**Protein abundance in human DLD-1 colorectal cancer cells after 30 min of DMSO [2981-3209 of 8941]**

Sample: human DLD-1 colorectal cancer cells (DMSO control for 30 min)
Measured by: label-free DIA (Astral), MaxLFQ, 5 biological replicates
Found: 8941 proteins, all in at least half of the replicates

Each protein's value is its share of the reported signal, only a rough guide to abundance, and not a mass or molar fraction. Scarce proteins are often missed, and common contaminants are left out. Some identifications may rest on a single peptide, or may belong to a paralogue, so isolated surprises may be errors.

| symbol | accession | abundance (ppm) |
| --- | --- | --- |
| MORC3 | Q14149 | 32 |
| AGO2 | Q9UKV8 | 32 |
| FN3KRP | Q9HA64 | 32 |
| APOL2 | Q9BQE5 | 31 |
| OSBPL9 | Q96SU4 | 31 |
| CLK1 | P49759 | 31 |
| SIN3A | Q96ST3 | 31 |
| NUP107 | P57740 | 31 |
| SERINC1 | Q9NRX5 | 31 |
| MFN2 | O95140 | 31 |
| RIPK1 | Q13546 | 31 |
| GABPA | Q06546 | 31 |
| MRPS14 | O60783 | 31 |
| ERAP1 | Q9NZ08 | 31 |
| AFDN | P55196 | 31 |
| PALS1 | Q8N3R9 | 31 |
| MT-ND5 | P03915 | 31 |
| GOLGA4 | Q13439 | 31 |
| GRIPAP1 | Q4V328 | 31 |
| TSTD1 | Q8NFU3 | 31 |
| FAS | P25445 | 31 |
| RNASEH2B | Q5TBB1 | 31 |
| MLF2 | Q15773 | 31 |
| DCAF8 | Q5TAQ9 | 31 |
| PDP1 | Q9P0J1 | 31 |
| TBCC | Q15814 | 31 |
| RCL1 | Q9Y2P8 | 31 |
| GIT1 | Q9Y2X7 | 31 |
| AAGAB | Q6PD74 | 31 |
| PNPLA6 | Q8IY17 | 31 |
| GINS3 | Q9BRX5 | 31 |
| EXOSC8 | Q96B26 | 31 |
| XPO6 | Q96QU8 | 31 |
| CGN | Q9P2M7 | 31 |
| GGA2 | Q9UJY4 | 31 |
| NDUFB8 | O95169 | 31 |
| DIP2B | Q9P265 | 31 |
| LZTFL1 | Q9NQ48 | 31 |
| TUBGCP2 | Q9BSJ2 | 31 |
| VAMP7 | P51809 | 31 |
| PRTFDC1 | Q9NRG1 | 31 |
| DRG2 | P55039 | 31 |
| MGME1 | Q9BQP7 | 31 |
| CD58 | P19256 | 31 |
| CYB5R1 | Q9UHQ9 | 31 |
| DDX10 | Q13206 | 31 |
| TMEM201 | Q5SNT2 | 31 |
| DNAAF10 | Q96MX6 | 31 |
| CRNKL1 | Q9BZJ0 | 31 |
| CDIPT | O14735 | 31 |
| COMMD6 | Q7Z4G1 | 30 |
| WDR26 | Q9H7D7 | 30 |
| GPT2 | Q8TD30 | 30 |
| POLR1A | O95602 | 30 |
| RNASEH2A | O75792 | 30 |
| UBQLN2 | Q9UHD9 | 30 |
| MRPL41 | Q8IXM3 | 30 |
| AGL | P35573 | 30 |
| ZW10 | O43264 | 30 |
| ZMYM4 | Q5VZL5 | 30 |
| MIPEP | Q99797 | 30 |
| SLC39A10 | Q9ULF5 | 30 |
| RBMXL1 | Q96E39 | 30 |
| NFYB | P25208 | 30 |
| DBT | P11182 | 30 |
| INIP | Q9NRY2 | 30 |
| CRLF3 | Q8IUI8 | 30 |
| HRAS | P01112 | 30 |
| ATP6V1F | Q16864 | 30 |
| CDC40 | O60508 | 30 |
| TTC5 | Q8N0Z6 | 30 |
| KIF2A | O00139 | 30 |
| IRF2BP2 | Q7Z5L9 | 30 |
| PPM1A | P35813 | 30 |
| CASP7 | P55210 | 30 |
| COMMD1 | Q8N668 | 30 |
| WAPL | Q7Z5K2 | 30 |
| BET1 | O15155 | 30 |
| COA7 | Q96BR5 | 30 |
| UGT8 | Q16880 | 30 |
| SMARCB1 | Q12824 | 30 |
| MMUT | P22033 | 30 |
| ARIH1 | Q9Y4X5 | 30 |
| CEP78 | Q5JTW2 | 30 |
| DNAJC10 | Q8IXB1 | 30 |
| PTDSS1 | P48651 | 30 |
| MSMO1 | Q15800 | 30 |
| CLCC1 | Q96S66 | 30 |
| GOSR2 | O14653 | 30 |
| RBBP5 | Q15291 | 30 |
| EMC10 | Q5UCC4 | 30 |
| PKN2 | Q16513 | 30 |
| NBN | O60934 | 30 |
| PAIP2 | Q9BPZ3 | 30 |
| CDC73 | Q6P1J9 | 30 |
| GOLM2 | Q6P4E1 | 30 |
| ATL2 | Q8NHH9 | 30 |
| CFAP20 | Q9Y6A4 | 30 |
| TMEM30A | Q9NV96 | 30 |
| RAP1GAP2 | Q684P5 | 30 |
| FASTKD5 | Q7L8L6 | 30 |
| GSK3A | P49840 | 30 |
| MAVS | Q7Z434 | 30 |
| NIPA1 | Q7RTP0 | 30 |
| EMC3 | Q9P0I2 | 30 |
| CERS6 | Q6ZMG9 | 30 |
| LIMS1 | P48059 | 30 |
| CTDSPL2 | Q05D32 | 30 |
| PPP4R2 | Q9NY27 | 30 |
| GCA | P28676 | 30 |
| ERBIN | Q96RT1 | 30 |
| SETD3 | Q86TU7 | 30 |
| MRPL9 | Q9BYD2 | 30 |
| NDUFV3 | P56181 | 30 |
| TRMT61A | Q96FX7 | 30 |
| APPL1 | Q9UKG1 | 30 |
| ISOC2 | Q96AB3 | 30 |
| GPALPP1 | Q8IXQ4 | 30 |
| NDUFB6 | O95139 | 30 |
| ATP6V1D | Q9Y5K8 | 30 |
| RABGGTB | P53611 | 29 |
| ASF1B | Q9NVP2 | 29 |
| ASPSCR1 | Q9BZE9 | 29 |
| PIP4P1 | Q86T03 | 29 |
| BRD2 | P25440 | 29 |
| ANLN | Q9NQW6 | 29 |
| VPS35L | Q7Z3J2 | 29 |
| TFE3 | P19532 | 29 |
| HMG20A | Q9NP66 | 29 |
| RIF1 | Q5UIP0 | 29 |
| SPC24 | Q8NBT2 | 29 |
| SFXN4 | Q6P4A7 | 29 |
| XRCC1 | P18887 | 29 |
| CCNB1 | P14635 | 29 |
| LTN1 | O94822 | 29 |
| ANKRD54 | Q6NXT1 | 29 |
| IVNS1ABP | Q9Y6Y0 | 29 |
| CDS2 | O95674 | 29 |
| ANAPC7 | Q9UJX3 | 29 |
| UBE2R2 | Q712K3 | 29 |
| MPC1 | Q9Y5U8 | 29 |
| RCOR1 | Q9UKL0 | 29 |
| IWS1 | Q96ST2 | 29 |
| RABL6 | Q3YEC7 | 29 |
| PLCB3 | Q01970 | 29 |
| UBXN4 | Q92575 | 29 |
| MAL2 | Q969L2 | 29 |
| SS18 | Q15532 | 29 |
| FAM91A1 | Q658Y4 | 29 |
| SH2D4A | Q9H788 | 29 |
| ELMOD2 | Q8IZ81 | 29 |
| PTMS | P20962 | 29 |
| MRPL16 | Q9NX20 | 29 |
| ENPP4 | Q9Y6X5 | 29 |
| SUN1 | O94901 | 29 |
| ERC1 | Q8IUD2 | 29 |
| MAX | P61244 | 29 |
| TRMT1L | Q7Z2T5 | 29 |
| DDX50 | Q9BQ39 | 29 |
| DOHH | Q9BU89 | 29 |
| PCNT | O95613 | 29 |
| CNOT2 | Q9NZN8 | 29 |
| MRPS9 | P82933 | 29 |
| PCBD1 | P61457 | 29 |
| UBR2 | Q8IWV8 | 29 |
| LEO1 | Q8WVC0 | 29 |
| GTSE1 | Q9NYZ3 | 29 |
| RPP25L | Q8N5L8 | 29 |
| CFAP298 | P57076 | 29 |
| SEC62 | Q99442 | 28 |
| SEL1L | Q9UBV2 | 28 |
| TRIM33 | Q9UPN9 | 28 |
| C19orf25 | Q9UFG5 | 28 |
| MRFAP1 | Q9Y605 | 28 |
| SEC24A | O95486 | 28 |
| EXOC7 | Q9UPT5 | 28 |
| PPP6R2 | O75170 | 28 |
| BCL7C | Q8WUZ0 | 28 |
| SMYD5 | Q6GMV2 | 28 |
| MDC1 | Q14676 | 28 |
| SVIP | Q8NHG7 | 28 |
| GCAT | O75600 | 28 |
| CEP43 | O95684 | 28 |
| NAPG | Q99747 | 28 |
| EVPL | Q92817 | 28 |
| LYPLAL1 | Q5VWZ2 | 28 |
| MRPL40 | Q9NQ50 | 28 |
| LSM14B | Q9BX40 | 28 |
| MPP7 | Q5T2T1 | 28 |
| PDE6D | O43924 | 28 |
| COMMD3 | Q9UBI1 | 28 |
| COX7A2L | O14548 | 28 |
| NIBAN1 | Q9BZQ8 | 28 |
| HSD17B7 | P56937 | 28 |
| SLC4A7 | Q9Y6M7 | 28 |
| RBM7 | Q9Y580 | 28 |
| ATP13A1 | Q9HD20 | 28 |
| RSF1 | Q96T23 | 28 |
| RSRC2 | Q7L4I2 | 28 |
| EPB41L1 | Q9H4G0 | 28 |
| HEATR3 | Q7Z4Q2 | 28 |
| FERMT2 | Q96AC1 | 28 |
| MAP2K3 | P46734 | 28 |
| SLC30A1 | Q9Y6M5 | 28 |
| GTF3C5 | Q9Y5Q8 | 28 |
| UTRN | P46939 | 28 |
| MBD2 | Q9UBB5 | 28 |
| PRR15L | Q9BU68 | 28 |
| PACSIN3 | Q9UKS6 | 28 |
| NCR3LG1 | Q68D85 | 28 |
| HIKESHI | Q53FT3 | 28 |
| PAXX | Q9BUH6 | 28 |
| SHPK | Q9UHJ6 | 28 |
| TRIP4 | Q15650 | 28 |
| HDHD2 | Q9H0R4 | 28 |
| MAGI1 | Q96QZ7 | 28 |
| NELFA | Q9H3P2 | 28 |
| MORF4L2 | Q15014 | 28 |
| C1orf122 | Q6ZSJ8 | 28 |
| RMDN3 | Q96TC7 | 28 |
| MRPL24 | Q96A35 | 27 |
| NMRAL1 | Q9HBL8 | 27 |
| RNF13 | O43567 | 27 |
| MRPL51 | Q4U2R6 | 27 |
| STRN | O43815 | 27 |
| CPD | O75976 | 27 |
| LHPP | Q9H008 | 27 |
| MYO1E | Q12965 | 27 |
| RHEB | Q15382 | 27 |